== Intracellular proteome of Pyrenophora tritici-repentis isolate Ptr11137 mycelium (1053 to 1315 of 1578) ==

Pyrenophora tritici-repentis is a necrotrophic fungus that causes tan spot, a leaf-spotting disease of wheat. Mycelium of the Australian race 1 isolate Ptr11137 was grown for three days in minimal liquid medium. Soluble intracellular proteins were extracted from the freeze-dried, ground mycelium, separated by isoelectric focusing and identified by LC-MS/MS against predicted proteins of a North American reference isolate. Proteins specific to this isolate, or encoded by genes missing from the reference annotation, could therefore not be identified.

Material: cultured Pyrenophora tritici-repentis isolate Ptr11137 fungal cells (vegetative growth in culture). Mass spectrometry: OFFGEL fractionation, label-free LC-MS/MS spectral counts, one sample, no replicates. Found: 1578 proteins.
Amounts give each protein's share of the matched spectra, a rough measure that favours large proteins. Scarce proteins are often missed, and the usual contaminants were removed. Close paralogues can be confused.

* PTRT_07110 – Pyrenophora tritici-repentis deoxyribose-phosphate aldolase (397 aa); 100 ppm
* PTRT_05274 – Pyrenophora tritici-repentis GYF domain containing protein (1538 aa); 100 ppm
* PTRT_04214 – Pyrenophora tritici-repentis E3 ubiquitin-protein ligase NEDD4 (818 aa); 100 ppm
* PTRT_02066 – Pyrenophora tritici-repentis hypothetical protein (806 aa); 100 ppm
* PTRT_10865 – Pyrenophora tritici-repentis histone acetyltransferase type B subunit 2 (432 aa); 100 ppm
* PTRT_10886 – Pyrenophora tritici-repentis DEAD/DEAH box helicase (1775 aa); 100 ppm
* PTRT_08074 – Pyrenophora tritici-repentis monothiol glutaredoxin-4 (282 aa); 100 ppm
* PTRT_11659 – Pyrenophora tritici-repentis conserved hypothetical protein (869 aa); 100 ppm
* PTRT_11274 – Pyrenophora tritici-repentis conserved hypothetical protein (359 aa); 100 ppm
* PTRT_11263 – Pyrenophora tritici-repentis conserved hypothetical protein (269 aa); 100 ppm
* PTRT_08049 – Pyrenophora tritici-repentis cytoskeleton assembly control protein SLA1 (1146 aa); 100 ppm
* PTRT_08964 – Pyrenophora tritici-repentis glycolipid 2-alpha-mannosyltransferase (405 aa); 100 ppm
* PTRT_08925 – Pyrenophora tritici-repentis conserved hypothetical protein (155 aa); 100 ppm
* PTRT_00881 – Pyrenophora tritici-repentis fumarylacetoacetate hydrolase FahA (436 aa); 100 ppm
* PTRT_11188 – Pyrenophora tritici-repentis conserved hypothetical protein (385 aa); 100 ppm
* PTRT_11202 – Pyrenophora tritici-repentis predicted protein (563 aa); 100 ppm
* PTRT_03767 – Pyrenophora tritici-repentis conserved hypothetical protein (346 aa); 100 ppm
* PTRT_05488 – Pyrenophora tritici-repentis eukaryotic translation initiation factor 4E type 3-A (340 aa); 100 ppm
* PTRT_06261 – Pyrenophora tritici-repentis chitin synthase regulator 3 (815 aa); 100 ppm
* PTRT_06316 – Pyrenophora tritici-repentis hypothetical protein (283 aa); 100 ppm
* PTRT_07590 – Pyrenophora tritici-repentis ubiquitin carboxyl-terminal hydrolase 2 (706 aa); 100 ppm
* PTRT_05946 – Pyrenophora tritici-repentis guanosine-diphosphatase (580 aa); 100 ppm
* PTRT_07574 – Pyrenophora tritici-repentis COP9 signalosome complex subunit 4 (418 aa); 100 ppm
* PTRT_10368 – Pyrenophora tritici-repentis extradiol ring-cleavage dioxygenase (281 aa); 100 ppm
* PTRT_00168 – Pyrenophora tritici-repentis conserved hypothetical protein (123 aa); 100 ppm
* PTRT_07728 – Pyrenophora tritici-repentis conserved hypothetical protein (531 aa); 100 ppm
* PTRT_01017 – Pyrenophora tritici-repentis 1,2-dihydroxy-3-keto-5-methylthiopentene dioxygenase (176 aa); 100 ppm
* PTRT_08235 – Pyrenophora tritici-repentis synaptobrevin (197 aa); 100 ppm
* PTRT_04504 – Pyrenophora tritici-repentis methyltransferase LaeA (308 aa); 100 ppm
* PTRT_04456 – Pyrenophora tritici-repentis mitochondrial-processing peptidase subunit beta (470 aa); 100 ppm
* PTRT_04067 – Pyrenophora tritici-repentis short chain dehydrogenase/reductase (295 aa); 100 ppm
* PTRT_01506 – Pyrenophora tritici-repentis 2-deoxy-D-gluconate 3-dehydrogenase (301 aa); 100 ppm
* PTRT_00391 – Pyrenophora tritici-repentis FAD dependent oxidoreductase (474 aa); 100 ppm
* PTRT_02140 – Pyrenophora tritici-repentis serine hydroxymethyltransferase (495 aa); 100 ppm
* PTRT_09237 – Pyrenophora tritici-repentis conserved hypothetical protein (861 aa); 100 ppm
* PTRT_08907 – Pyrenophora tritici-repentis ubiquitin-like modifier SUMO (98 aa); 100 ppm
* PTRT_08187 – Pyrenophora tritici-repentis 40S ribosomal protein S28 (69 aa); 100 ppm
* PTRT_02976 – Pyrenophora tritici-repentis ATP phosphoribosyltransferase (348 aa); 100 ppm
* PTRT_02864 – Pyrenophora tritici-repentis gamma-glutamyltranspeptidase 1 precursor (575 aa); 100 ppm
* PTRT_00259 – Pyrenophora tritici-repentis carbonic anhydrase (232 aa); 100 ppm
* PTRT_02454 – Pyrenophora tritici-repentis beta-1,3-glucanase (329 aa); 100 ppm
* PTRT_02145 – Pyrenophora tritici-repentis conserved hypothetical protein (325 aa); 100 ppm
* PTRT_01534 – Pyrenophora tritici-repentis riboflavin biosynthesis protein ribAB (257 aa); 100 ppm
* PTRT_06378 – Pyrenophora tritici-repentis CBS domain containing protein (535 aa); 100 ppm
* PTRT_01091 – Pyrenophora tritici-repentis MATH and UCH domain containing protein (1439 aa); 100 ppm
* PTRT_09797 – Pyrenophora tritici-repentis alcohol dehydrogenase (352 aa); 100 ppm
* PTRT_09009 – Pyrenophora tritici-repentis glycoside hydrolase family 2 protein (671 aa); 100 ppm
* PTRT_01634 – Pyrenophora tritici-repentis oxalate decarboxylase oxdD (363 aa); 100 ppm
* PTRT_02323 – Pyrenophora tritici-repentis beta-galactosidase (610 aa); 100 ppm
* PTRT_02410 – Pyrenophora tritici-repentis carboxypeptidase S1 (581 aa); 100 ppm
* PTRT_07630 – Pyrenophora tritici-repentis thioredoxin reductase (330 aa); 100 ppm
* PTRT_05369 – Pyrenophora tritici-repentis conserved hypothetical protein (119 aa); 100 ppm
* PTRT_11255 – Pyrenophora tritici-repentis maleylacetate reductase (380 aa); 100 ppm
* PTRT_01510 – Pyrenophora tritici-repentis hypothetical protein (978 aa); 93 ppm
* PTRT_10460 – Pyrenophora tritici-repentis hypothetical protein (302 aa); 93 ppm
* PTRT_08832 – Pyrenophora tritici-repentis 3-hydroxyisobutyrate dehydrogenase, mitochondrial precursor (299 aa); 93 ppm
* PTRT_07702 – Pyrenophora tritici-repentis phenol 2-monooxygenase (625 aa); 93 ppm
* PTRT_07157 – Pyrenophora tritici-repentis ATP synthase delta chain, mitochondrial precursor (166 aa); 93 ppm
* PTRT_06439 – Pyrenophora tritici-repentis hypothetical protein (82 aa); 93 ppm
* PTRT_06077 – Pyrenophora tritici-repentis 60S ribosomal protein L32-A (132 aa); 93 ppm
* PTRT_00977 – Pyrenophora tritici-repentis spliceosome-associated protein 49 (330 aa); 93 ppm
* PTRT_01380 – Pyrenophora tritici-repentis phosphoglycerate mutase family protein (545 aa); 93 ppm
* PTRT_00599 – Pyrenophora tritici-repentis ubiquitin fusion degradation protein (358 aa); 93 ppm
* PTRT_00041 – Pyrenophora tritici-repentis hypothetical protein (393 aa); 93 ppm
* PTRT_11172 – Pyrenophora tritici-repentis HD domain containing protein (245 aa); 93 ppm
* PTRT_00524 – Pyrenophora tritici-repentis phenol 2-monooxygenase (632 aa); 93 ppm
* PTRT_01105 – Pyrenophora tritici-repentis conserved hypothetical protein (151 aa); 93 ppm
* PTRT_01337 – Pyrenophora tritici-repentis conserved hypothetical protein (217 aa); 93 ppm
* PTRT_01924 – Pyrenophora tritici-repentis conserved hypothetical protein (143 aa); 93 ppm
* PTRT_03017 – Pyrenophora tritici-repentis conserved hypothetical protein (282 aa); 93 ppm
* PTRT_03076 – Pyrenophora tritici-repentis coatomer subunit beta (874 aa); 93 ppm
* PTRT_06101 – Pyrenophora tritici-repentis aldehyde reductase 1 (339 aa); 93 ppm
* PTRT_10950 – Pyrenophora tritici-repentis 3-phytase B precursor (556 aa); 93 ppm
* PTRT_08899 – Pyrenophora tritici-repentis conserved hypothetical protein (232 aa); 93 ppm
* PTRT_11147 – Pyrenophora tritici-repentis monoxygenase (487 aa); 93 ppm
* PTRT_00011 – Pyrenophora tritici-repentis conserved hypothetical protein (345 aa); 93 ppm
* PTRT_08695 – Pyrenophora tritici-repentis hypothetical protein (207 aa); 93 ppm
* PTRT_07405 – Pyrenophora tritici-repentis dienelactone hydrolase family protein (178 aa); 93 ppm
* PTRT_06622 – Pyrenophora tritici-repentis microsomal cytochrome b5 (136 aa); 93 ppm
* PTRT_04221 – Pyrenophora tritici-repentis conserved hypothetical protein (171 aa); 93 ppm
* PTRT_03598 – Pyrenophora tritici-repentis high affinity glucose transporter (703 aa); 93 ppm
* PTRT_02862 – Pyrenophora tritici-repentis conserved hypothetical protein (384 aa); 93 ppm
* PTRT_02497 – Pyrenophora tritici-repentis hypothetical protein (221 aa); 93 ppm
* PTRT_01344 – Pyrenophora tritici-repentis pentafunctional AROM polypeptide (865 aa); 93 ppm
* PTRT_01457 – Pyrenophora tritici-repentis SWI-SNF complex subunit (BAF60b) (492 aa); 93 ppm
* PTRT_03620 – Pyrenophora tritici-repentis serine/threonine-protein phosphatase PP2A catalytic subunit (477 aa); 93 ppm
* PTRT_07345 – Pyrenophora tritici-repentis histidyl-tRNA synthetase (521 aa); 93 ppm
* PTRT_07544 – Pyrenophora tritici-repentis Zn-dependent hydrolases (296 aa); 93 ppm
* PTRT_07914 – Pyrenophora tritici-repentis conserved hypothetical protein (452 aa); 93 ppm
* PTRT_07620 – Pyrenophora tritici-repentis conserved hypothetical protein (142 aa); 93 ppm
* PTRT_11063 – Pyrenophora tritici-repentis AP-2 complex subunit mu (446 aa); 93 ppm
* PTRT_10024 – Pyrenophora tritici-repentis ATP-dependent RNA helicase DBP5 (487 aa); 93 ppm
* PTRT_09353 – Pyrenophora tritici-repentis conserved hypothetical protein (440 aa); 93 ppm
* PTRT_09567 – Pyrenophora tritici-repentis SH3 domain signalling protein (484 aa); 93 ppm
* PTRT_04172 – Pyrenophora tritici-repentis 60S acidic ribosomal protein P1 (113 aa); 93 ppm
* PTRT_00884 – Pyrenophora tritici-repentis ADP-ribosylation factor (184 aa); 93 ppm
* PTRT_06303 – Pyrenophora tritici-repentis glutathione transferase omega-1 (270 aa); 93 ppm
* PTRT_03232 – Pyrenophora tritici-repentis phosphatidylinositol transfer protein CSR1 (461 aa); 93 ppm
* PTRT_07008 – Pyrenophora tritici-repentis hypothetical protein (154 aa); 93 ppm
* PTRT_03290 – Pyrenophora tritici-repentis 26S proteasome non-ATPase regulatory subunit 13 (384 aa); 93 ppm
* PTRT_02812 – Pyrenophora tritici-repentis microtubule-associated protein (461 aa); 93 ppm
* PTRT_00933 – Pyrenophora tritici-repentis aldehyde dehydrogenase (500 aa); 93 ppm
* PTRT_09551 – Pyrenophora tritici-repentis WD repeat containing protein 26 (1335 aa); 93 ppm
* PTRT_10312 – Pyrenophora tritici-repentis alpha-L-arabinofuranosidase II (367 aa); 93 ppm
* PTRT_11301 – Pyrenophora tritici-repentis GDSL lipase/acylhydrolase family protein (357 aa); 93 ppm
* PTRT_05978 – Pyrenophora tritici-repentis phenol 2-monooxygenase (617 aa); 93 ppm
* PTRT_05209 – Pyrenophora tritici-repentis conserved hypothetical protein (230 aa); 93 ppm
* PTRT_04692 – Pyrenophora tritici-repentis conserved hypothetical protein (249 aa); 93 ppm
* PTRT_04498 – Pyrenophora tritici-repentis conserved hypothetical protein (238 aa); 93 ppm
* PTRT_03869 – Pyrenophora tritici-repentis delta-aminolevulinic acid dehydratase (377 aa); 93 ppm
* PTRT_03383 – Pyrenophora tritici-repentis CBS and PB1 domain containing protein (667 aa); 93 ppm
* PTRT_09685 – Pyrenophora tritici-repentis sorting nexin-41 (610 aa); 82 ppm
* PTRT_10411 – Pyrenophora tritici-repentis conserved hypothetical protein (350 aa); 82 ppm
* PTRT_09524 – Pyrenophora tritici-repentis methylenetetrahydrofolate reductase 2 (654 aa); 82 ppm
* PTRT_08779 – Pyrenophora tritici-repentis dipeptidase 1 precursor (402 aa); 82 ppm
* PTRT_08714 – Pyrenophora tritici-repentis proteasome subunit beta type-3 (206 aa); 82 ppm
* PTRT_08593 – Pyrenophora tritici-repentis transcriptional regulator (399 aa); 82 ppm
* PTRT_07896 – Pyrenophora tritici-repentis conserved hypothetical protein (94 aa); 82 ppm
* PTRT_07784 – Pyrenophora tritici-repentis aspartyl-tRNA synthetase (1042 aa); 82 ppm
* PTRT_02002 – Pyrenophora tritici-repentis spherulin-1B precursor (276 aa); 82 ppm
* PTRT_07529 – Pyrenophora tritici-repentis conserved hypothetical protein (877 aa); 82 ppm
* PTRT_07171 – Pyrenophora tritici-repentis phosphopantothenate-cysteine ligase (384 aa); 82 ppm
* PTRT_05521 – Pyrenophora tritici-repentis small nuclear ribonucleoprotein Sm D3 (119 aa); 82 ppm
* PTRT_05108 – Pyrenophora tritici-repentis mitochondrial intermembrane space import and assembly protein 40 (325 aa); 82 ppm
* PTRT_04548 – Pyrenophora tritici-repentis vacuolar ATPase (114 aa); 82 ppm
* PTRT_00060 – Pyrenophora tritici-repentis conserved hypothetical protein (278 aa); 82 ppm
* PTRT_00201 – Pyrenophora tritici-repentis isoleucyl-tRNA synthetase (1080 aa); 82 ppm
* PTRT_11170 – Pyrenophora tritici-repentis condensin subunit (1351 aa); 82 ppm
* PTRT_10980 – Pyrenophora tritici-repentis WSC domain containing protein (492 aa); 82 ppm
* PTRT_10448 – Pyrenophora tritici-repentis short chain alcohol dehydrogenase (291 aa); 82 ppm
* PTRT_07350 – Pyrenophora tritici-repentis 3-carboxymuconate cyclase (384 aa); 82 ppm
* PTRT_11133 – Pyrenophora tritici-repentis trehalase precursor (672 aa); 82 ppm
* PTRT_02179 – Pyrenophora tritici-repentis meiotically up-regulated gene 182 protein (237 aa); 82 ppm
* PTRT_00090 – Pyrenophora tritici-repentis inosine-uridine preferring nucleoside hydrolase (471 aa); 82 ppm
* PTRT_01940 – Pyrenophora tritici-repentis arginyl-tRNA synthetase (647 aa); 82 ppm
* PTRT_02988 – Pyrenophora tritici-repentis 3-dehydroshikimate dehydratase (358 aa); 82 ppm
* PTRT_03180 – Pyrenophora tritici-repentis conserved hypothetical protein (814 aa); 82 ppm
* PTRT_11492 – Pyrenophora tritici-repentis hypothetical protein (200 aa); 82 ppm
* PTRT_05441 – Pyrenophora tritici-repentis conserved hypothetical protein (84 aa); 82 ppm
* PTRT_07743 – Pyrenophora tritici-repentis conserved hypothetical protein (186 aa); 82 ppm
* PTRT_07790 – Pyrenophora tritici-repentis conserved hypothetical protein (104 aa); 82 ppm
* PTRT_08576 – Pyrenophora tritici-repentis sterol 24-C-methyltransferase (Delta(24)-sterol C-methyltransferase) (371 aa); 82 ppm
* PTRT_09298 – Pyrenophora tritici-repentis conserved hypothetical protein (410 aa); 82 ppm
* PTRT_11560 – Pyrenophora tritici-repentis alpha-arabinofuranosidase II (369 aa); 82 ppm
* PTRT_00299 – Pyrenophora tritici-repentis serine/threonine-protein kinase ppk6 (1515 aa); 82 ppm
* PTRT_00780 – Pyrenophora tritici-repentis conserved hypothetical protein (369 aa); 82 ppm
* PTRT_04331 – Pyrenophora tritici-repentis conserved hypothetical protein (120 aa); 82 ppm
* PTRT_01667 – Pyrenophora tritici-repentis histone-arginine methyltransferase CARM1 (508 aa); 82 ppm
* PTRT_05811 – Pyrenophora tritici-repentis amidophosphoribosyltransferase (586 aa); 82 ppm
* PTRT_06267 – Pyrenophora tritici-repentis hypothetical protein (137 aa); 82 ppm
* PTRT_06817 – Pyrenophora tritici-repentis conserved hypothetical protein (1074 aa); 82 ppm
* PTRT_10208 – Pyrenophora tritici-repentis conserved hypothetical protein (1654 aa); 82 ppm
* PTRT_10425 – Pyrenophora tritici-repentis conserved hypothetical protein (212 aa); 82 ppm
* PTRT_10686 – Pyrenophora tritici-repentis cytochrome c oxidase polypeptide IV, mitochondrial precursor (230 aa); 82 ppm
* PTRT_08900 – Pyrenophora tritici-repentis hexokinase-2 (528 aa); 82 ppm
* PTRT_06537 – Pyrenophora tritici-repentis riboflavin kinase (214 aa); 82 ppm
* PTRT_05825 – Pyrenophora tritici-repentis conserved hypothetical protein (1174 aa); 82 ppm
* PTRT_05469 – Pyrenophora tritici-repentis conserved hypothetical protein (181 aa); 82 ppm
* PTRT_04085 – Pyrenophora tritici-repentis 3-oxoacyl-(acyl-carrier-protein) reductase (299 aa); 82 ppm
* PTRT_01993 – Pyrenophora tritici-repentis structural maintenance of chromosomes protein 3 (1207 aa); 82 ppm
* PTRT_01225 – Pyrenophora tritici-repentis tRNA (cytosine-5-)-methyltransferase NCL1 (740 aa); 82 ppm
* PTRT_00996 – Pyrenophora tritici-repentis uracil phosphoribosyltransferase (246 aa); 82 ppm
* PTRT_03808 – Pyrenophora tritici-repentis conserved hypothetical protein (367 aa); 82 ppm
* PTRT_01929 – Pyrenophora tritici-repentis thioesterase family protein (153 aa); 82 ppm
* PTRT_10037 – Pyrenophora tritici-repentis hypothetical protein (127 aa); 82 ppm
* PTRT_11577 – Pyrenophora tritici-repentis mitogen-activated protein kinase (353 aa); 82 ppm
* PTRT_11608 – Pyrenophora tritici-repentis conserved hypothetical protein (92 aa); 82 ppm
* PTRT_02581 – Pyrenophora tritici-repentis thioredoxin (193 aa); 82 ppm
* PTRT_11443 – Pyrenophora tritici-repentis heterogeneous nuclear ribonucleoprotein D0 (443 aa); 82 ppm
* PTRT_10687 – Pyrenophora tritici-repentis pyrazinamidase/nicotinamidase (149 aa); 82 ppm
* PTRT_10651 – Pyrenophora tritici-repentis hypothetical protein (257 aa); 82 ppm
* PTRT_10062 – Pyrenophora tritici-repentis tubulin-tyrosine ligase family protein (348 aa); 82 ppm
* PTRT_02338 – Pyrenophora tritici-repentis conserved hypothetical protein (228 aa); 82 ppm
* PTRT_09563 – Pyrenophora tritici-repentis sulfite oxidase, mitochondrial precursor (553 aa); 82 ppm
* PTRT_05650 – Pyrenophora tritici-repentis mannan endo-1,6-alpha-mannosidase DCW1 precursor (450 aa); 82 ppm
* PTRT_09016 – Pyrenophora tritici-repentis conserved hypothetical protein (411 aa); 82 ppm
* PTRT_02913 – Pyrenophora tritici-repentis hypothetical protein (496 aa); 82 ppm
* PTRT_06382 – Pyrenophora tritici-repentis metacaspase (437 aa); 82 ppm
* PTRT_03834 – Pyrenophora tritici-repentis WD repeat containing protein 61 (333 aa); 82 ppm
* PTRT_05210 – Pyrenophora tritici-repentis extracellular invertase (630 aa); 82 ppm
* PTRT_09542 – Pyrenophora tritici-repentis splicesome-associated protein (496 aa); 82 ppm
* PTRT_09191 – Pyrenophora tritici-repentis NADPH-cytochrome P450 reductase (697 aa); 70 ppm
* PTRT_10319 – Pyrenophora tritici-repentis 60S ribosomal protein L34-B (115 aa); 70 ppm
* PTRT_10528 – Pyrenophora tritici-repentis conserved hypothetical protein (180 aa); 70 ppm
* PTRT_05305 – Pyrenophora tritici-repentis U3 small nucleolar RNA-associated protein 5 (413 aa); 70 ppm
* PTRT_03371 – Pyrenophora tritici-repentis nicotinate-nucleotide pyrophosphorylase (316 aa); 70 ppm
* PTRT_04757 – Pyrenophora tritici-repentis scytalone dehydratase (188 aa); 70 ppm
* PTRT_04434 – Pyrenophora tritici-repentis MKI67 FHA domain interacting nucleolar phosphoprotein (584 aa); 70 ppm
* PTRT_07456 – Pyrenophora tritici-repentis transcription elongation factor spt5 (1021 aa); 70 ppm
* PTRT_03298 – Pyrenophora tritici-repentis golgi reassembly stacking protein 1 (344 aa); 70 ppm
* PTRT_03132 – Pyrenophora tritici-repentis dynein heavy chain (4326 aa); 70 ppm
* PTRT_08266 – Pyrenophora tritici-repentis hypothetical protein (167 aa); 70 ppm
* PTRT_03338 – Pyrenophora tritici-repentis conserved hypothetical protein (1002 aa); 70 ppm
* PTRT_06028 – Pyrenophora tritici-repentis predicted protein (239 aa); 70 ppm
* PTRT_03554 – Pyrenophora tritici-repentis conserved hypothetical protein (501 aa); 70 ppm
* PTRT_02926 – Pyrenophora tritici-repentis succinate dehydrogenase iron-sulfur subunit, mitochondrial precursor (307 aa); 70 ppm
* PTRT_02281 – Pyrenophora tritici-repentis dihydroorotase (241 aa); 70 ppm
* PTRT_01947 – Pyrenophora tritici-repentis glutathione S-transferase Gst3 (300 aa); 70 ppm
* PTRT_01514 – Pyrenophora tritici-repentis 5'-3' exoribonuclease 2 (1105 aa); 70 ppm
* PTRT_06317 – Pyrenophora tritici-repentis PH domain containing protein (905 aa); 70 ppm
* PTRT_07355 – Pyrenophora tritici-repentis aspartyl-tRNA synthetase (552 aa); 70 ppm
* PTRT_07765 – Pyrenophora tritici-repentis conserved hypothetical protein (386 aa); 70 ppm
* PTRT_08496 – Pyrenophora tritici-repentis conserved hypothetical protein (517 aa); 70 ppm
* PTRT_10018 – Pyrenophora tritici-repentis transcription initiation factor TFIID subunit 14 (226 aa); 70 ppm
* PTRT_11107 – Pyrenophora tritici-repentis conserved hypothetical protein (792 aa); 70 ppm
* PTRT_11241 – Pyrenophora tritici-repentis conserved hypothetical protein (754 aa); 70 ppm
* PTRT_01468 – Pyrenophora tritici-repentis ubiquitin-conjugating enzyme E2 15 (170 aa); 70 ppm
* PTRT_06291 – Pyrenophora tritici-repentis conserved hypothetical protein (434 aa); 70 ppm
* PTRT_02582 – Pyrenophora tritici-repentis malate dehydrogenase (361 aa); 70 ppm
* PTRT_03714 – Pyrenophora tritici-repentis beta-1,3-exoglucanase (858 aa); 70 ppm
* PTRT_03086 – Pyrenophora tritici-repentis hypothetical protein (128 aa); 70 ppm
* PTRT_01630 – Pyrenophora tritici-repentis kinesin heavy chain (909 aa); 70 ppm
* PTRT_00960 – Pyrenophora tritici-repentis conserved hypothetical protein (354 aa); 70 ppm
* PTRT_00878 – Pyrenophora tritici-repentis ATP-binding cassette sub-family F member 3 (595 aa); 70 ppm
* PTRT_04559 – Pyrenophora tritici-repentis proline iminopeptidase (1504 aa); 70 ppm
* PTRT_06003 – Pyrenophora tritici-repentis mRNA turnover protein 4 (236 aa); 70 ppm
* PTRT_06581 – Pyrenophora tritici-repentis conserved hypothetical protein (199 aa); 70 ppm
* PTRT_09142 – Pyrenophora tritici-repentis chorismate mutase (267 aa); 70 ppm
* PTRT_10397 – Pyrenophora tritici-repentis NAD-binding Rossmann fold oxidoreductase family protein (371 aa); 70 ppm
* PTRT_10593 – Pyrenophora tritici-repentis conserved hypothetical protein (496 aa); 70 ppm
* PTRT_11814 – Pyrenophora tritici-repentis retinol dehydrogenase 13 (326 aa); 70 ppm
* PTRT_09188 – Pyrenophora tritici-repentis 26S proteasome regulatory subunit RPN1 (457 aa); 70 ppm
* PTRT_09132 – Pyrenophora tritici-repentis serine/threonine-protein phosphatase 4 catalytic subunit (444 aa); 70 ppm
* PTRT_08825 – Pyrenophora tritici-repentis NEDD8-activating enzyme E1 regulatory subunit (564 aa); 70 ppm
* PTRT_07745 – Pyrenophora tritici-repentis conserved hypothetical protein (153 aa); 70 ppm
* PTRT_07472 – Pyrenophora tritici-repentis alpha-galactosidase (704 aa); 70 ppm
* PTRT_06191 – Pyrenophora tritici-repentis stress responsive A/B barrel domain containing protein (111 aa); 70 ppm
* PTRT_06148 – Pyrenophora tritici-repentis glutamate decarboxylase 2 (471 aa); 70 ppm
* PTRT_05564 – Pyrenophora tritici-repentis conserved hypothetical protein (343 aa); 70 ppm
* PTRT_03156 – Pyrenophora tritici-repentis betaine aldehyde dehydrogenase (520 aa); 70 ppm
* PTRT_03089 – Pyrenophora tritici-repentis meiotically up-regulated gene 64 protein (319 aa); 70 ppm
* PTRT_05194 – Pyrenophora tritici-repentis 2-dehydropantoate 2-reductase (340 aa); 70 ppm
* PTRT_07435 – Pyrenophora tritici-repentis nicotinate phosphoribosyltransferase (491 aa); 70 ppm
* PTRT_06107 – Pyrenophora tritici-repentis peptidyl-prolyl cis-trans isomerase (167 aa); 70 ppm
* PTRT_08983 – Pyrenophora tritici-repentis U2 small nuclear ribonucleoprotein B (245 aa); 70 ppm
* PTRT_08688 – Pyrenophora tritici-repentis kynureninase (518 aa); 70 ppm
* PTRT_11223 – Pyrenophora tritici-repentis ABC transporter CDR4 (1939 aa); 70 ppm
* PTRT_07404 – Pyrenophora tritici-repentis leucine rich repeat protein (820 aa); 70 ppm
* PTRT_07132 – Pyrenophora tritici-repentis conserved hypothetical protein (119 aa); 70 ppm
* PTRT_06313 – Pyrenophora tritici-repentis 1,3-beta-glucanosyltransferase gel4 precursor (536 aa); 70 ppm
* PTRT_06230 – Pyrenophora tritici-repentis HIT domain containing protein (342 aa); 70 ppm
* PTRT_00290 – Pyrenophora tritici-repentis threonine dehydratase catabolic (383 aa); 58 ppm
* PTRT_11579 – Pyrenophora tritici-repentis mitochondrial FAD-linked sulfhydryl oxidase ERV1 (186 aa); 58 ppm
* PTRT_10303 – Pyrenophora tritici-repentis hypothetical protein (282 aa); 58 ppm
* PTRT_10108 – Pyrenophora tritici-repentis cystathionine gamma-synthase (O-succinylhomoserine (thiol)-lyase) (449 aa); 58 ppm
* PTRT_08323 – Pyrenophora tritici-repentis conserved hypothetical protein (279 aa); 58 ppm
* PTRT_08316 – Pyrenophora tritici-repentis conserved hypothetical protein (262 aa); 58 ppm
* PTRT_08116 – Pyrenophora tritici-repentis AMP deaminase 3 (969 aa); 58 ppm
* PTRT_07999 – Pyrenophora tritici-repentis methylmalonate-semialdehyde dehydrogenase, mitochondrial precursor (544 aa); 58 ppm
* PTRT_07878 – Pyrenophora tritici-repentis serine/threonine kinase 16 (416 aa); 58 ppm
* PTRT_03144 – Pyrenophora tritici-repentis vacuolar protein sorting-associated protein 9 (835 aa); 58 ppm
* PTRT_00896 – Pyrenophora tritici-repentis hypothetical protein (151 aa); 58 ppm
* PTRT_00930 – Pyrenophora tritici-repentis pre-mRNA-splicing factor prp46 (500 aa); 58 ppm
* PTRT_01521 – Pyrenophora tritici-repentis DlpA domain containing protein (238 aa); 58 ppm
* PTRT_02166 – Pyrenophora tritici-repentis annexin A7 (468 aa); 58 ppm
* PTRT_03961 – Pyrenophora tritici-repentis ubiquitin/metalloprotease fusion protein (1012 aa); 58 ppm
* PTRT_06919 – Pyrenophora tritici-repentis ribosome biogenesis protein Pescadillo (663 aa); 58 ppm
* PTRT_05975 – Pyrenophora tritici-repentis conserved hypothetical protein (268 aa); 58 ppm
* PTRT_04181 – Pyrenophora tritici-repentis developmental regulator flbA (656 aa); 58 ppm
* PTRT_01558 – Pyrenophora tritici-repentis nucleoporin nup189 (1996 aa); 58 ppm
* PTRT_11712 – Pyrenophora tritici-repentis conserved hypothetical protein (313 aa); 58 ppm
* PTRT_00900 – Pyrenophora tritici-repentis glucan 1,3-beta-glucosidase precursor (306 aa); 58 ppm
* PTRT_00667 – Pyrenophora tritici-repentis conserved hypothetical protein (623 aa); 58 ppm